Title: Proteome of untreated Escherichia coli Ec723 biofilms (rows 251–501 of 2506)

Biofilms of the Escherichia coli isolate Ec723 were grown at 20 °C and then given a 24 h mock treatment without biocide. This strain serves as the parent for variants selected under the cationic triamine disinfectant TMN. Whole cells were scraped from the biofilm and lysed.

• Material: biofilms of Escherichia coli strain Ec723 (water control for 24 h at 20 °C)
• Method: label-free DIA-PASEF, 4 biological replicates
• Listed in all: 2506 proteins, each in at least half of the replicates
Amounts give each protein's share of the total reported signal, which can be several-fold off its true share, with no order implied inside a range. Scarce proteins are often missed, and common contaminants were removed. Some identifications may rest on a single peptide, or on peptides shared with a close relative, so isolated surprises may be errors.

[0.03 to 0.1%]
• accA [P0ABD5]
• accD [P0A9Q5]
• aceB [P08997]
• acrA [P0AE06]
• acuI [P26646]
• ahr [P27250]
• alaS [P00957]
• aldB [P37685]
• apt [P69503]
• aroB [P07639]
• asd [P0A9Q9]
• asnB [P22106]
• aspS [P21889]
• astD [P76217]
• atpF [P0ABA0]
• atpH [P0ABA4]
• bamA [P0A940]
• bamB [P77774]
• bamD [P0AC02]
• bcp [P0AE52]
• bcsB [P37652]
• bfr [P0ABD3]
• blc [P0A901]
• btuE [P06610]
• cbpA [P36659]
• chrR [P0AGE6]
• clpA [P0ABH9]
• clpX [P0A6H1]
• csgD [P52106]
• cyoA [P0ABJ1]
• cysI [P17846]
• cysP [P16700]
• cysQ [P22255]
• cysS [P21888]
• dacC [P08506]
• dapA [P0A6L2]
• dapD [P0A9D8]
• dcrB [P0AEE1]
• ddpA [P76128]
• degP [P0C0V0]
• degQ [P39099]
• deoA [P07650]
• deoC [P0A6L0]
• deoD [P0ABP8]
• der [P0A6P5]
• dhaL [P76014]
• dkgA [Q46857]
• dmsA [P18775]
• dolP [P64596]
• dps [P0ABT2]
• elbB [P0ABU5]
• fabA [P0A6Q3]
• fabB [P0A953]
• fadE [Q47146]
• fadL [P10384]
• fadR [P0A8V6]
• fbaB [P0A991]
• fbp [P0A993]
• fldA [P61949]
• folA [P0ABQ4]
• folD [P24186]
• frdA [P00363]
• frdB [P0AC47]
• ftnA [P0A998]
• fur [P0A9A9]
• galF [P0AAB6]
• gcd [P15877]
• gcvT [P27248]
• ggt [P18956]
• glaH [P76621]
• glcB [P37330]
• glmS [P17169]
• glmU [P0ACC7]
• glnQ [P10346]
• glpD [P13035]
• glpK [P0A6F3]
• gltX [P04805]
• glyS [P00961]
• gmd [P0AC88]
• gmhB [P63228]
• gmk [P60546]
• grcA [P68066]
• greA [P0A6W5]
• grpE [P09372]
• grxB [P0AC59]
• guaA [P04079]
• gyrA [P0AES4]
• gyrB [P0AES6]
• hchA [P31658]
• hemL [P23893]
• hemX [P09127]
• hflK [P0ABC7]
• hinT [P0ACE7]
• hisS [P60906]
• hldE [P76658]
• htpG [P0A6Z3]
• ileS [P00956]
• ilvC [P05793]
• ilvH [P00894]
• iscS [P0A6B7]
• iscU [P0ACD4]
• katG [P13029]
• kdsB [P04951]
• lamB [P02943]
• lepA [P60785]
• lepB [P00803]
• leuS [P07813]
• lolA [P61316]
• lolB [P61320]
• lptA [P0ADV1]
• maeB [P76558]
• manA [P00946]
• maoP [P0ADN2]
• map [P0AE18]
• menB [P0ABU0]
• metG [P00959]
• metH [P13009]
• metQ [P28635]
• minD [P0AEZ3]
• mlaC [P0ADV7]
• mtlA [P00550]
• mtlD [P09424]
• murA [P0A749]
• nadE [P18843]
• nagE [P09323]
• nrdA [P00452]
• nrdB [P69924]
• nuoC [P33599]
• nuoG [P33602]
• nuoH [P0AFD4]
• nuoI [P0AFD6]
• nusB [P0A780]
• nusG [P0AFG0]
• ompR [P0AA16]
• osmC [P0C0L2]
• osmE [P0ADB1]
• panB [P31057]
• patD [P77674]
• pdxB [P05459]
• pepB [P37095]
• pepN [P04825]
• pepQ [P21165]
• pgi [P0A6T1]
• pgl [P52697]
• pgm [P36938]
• pheS [P08312]
• pheT [P07395]
• phoP [P23836]
• polA [P00582]
• ppc [P00864]
• ppiD [P0ADY1]
• ppsA [P23538]
• prc [P23865]
• prfB [P07012]
• prfC [P0A7I4]
• prlC [P27298]
• prmB [P39199]
• proQ [P45577]
• psd [P0A8K1]
• pstS [P0AG82]
• ptsG [P69786]
• ptsH [P0AA04]
• purB [P0AB89]
• purE [P0AG18]
• purK [P09029]
• purL [P15254]
• purT [P33221]
• putA [P09546]
• pyrB [P0A786]
• pyrC [P05020]
• pyrD [P0A7E1]
• pyrE [P0A7E3]
• pyrI [P0A7F3]
• qorA [P28304]
• rbfA [P0A7G2]
• rcsB [P0DMC7]
• rdgB [P52061]
• recA [P0A7G6]
• rhlB [P0A8J8]
• rluB [P37765]
• rmf [P0AFW2]
• rne [P21513]
• rodZ [P27434]
• rpiA [P0A7Z0]
• rplN [P0ADY3]
• rplP [P0ADY7]
• rplT [P0A7L3]
• rpmE [P0A7M9]
• rpoD [P00579]
• rpsL [P0A7S3]
• rpsN [P0AG59]
• rsmC [P39406]
• sdaA [P16095]
• secD [P0AG90]
• seqA [P0AFY8]
• serC [P23721]
• serS [P0A8L1]
• sixA [P76502]
• slp [P37194]
• slyD [P0A9K9]
• sodA [P00448]
• spy [P77754]
• srmB [P21507]
• suhB [P0ADG4]
• surA [P0ABZ6]
• tktA [P27302]
• tktB [P33570]
• topA [P06612]
• trpB [P0A879]
• trpS [P00954]
• trxB [P0A9P4]
• tyrB [P04693]
• ugpB [P0AG80]
• uspE [P0AAC0]
• valS [P07118]
• xthA [P09030]
• yajO [P77735]
• ybaA [P0AAQ6]
• ybeD [P0A8J4]
• ybjP [P75818]
• ycaO [P75838]
• yccU [P75874]
• yceD [P0AB28]
• yceF [P0A729]
• ycfP [P0A8E1]
• yciF [P21362]
• yciI [P0AB55]
• yciN [P0AB61]
• yciO [P0AFR4]
• ydgA [P77804]
• ydgJ [P77376]
• ydhF [P76187]
• yeaD [P39173]
• yebY [P64506]
• yecD [P0ADI7]
• yfgM [P76576]
• yggX [P0A8P3]
• ygiW [P0ADU5]
• yhdW [P45766]
• yibF [P0ACA1]
• yicC [P23839]
• yjbR [P0AF50]
• yjcH [P0AF54]
• ynhG [P76193]
• yniA [P77739]
• ynjE [P78067]
• yoaC [P64490]
• yrdA [P0A9W9]
• ytfQ [P39325]
• zapG [P0ADW3]
• zwf [P0AC53]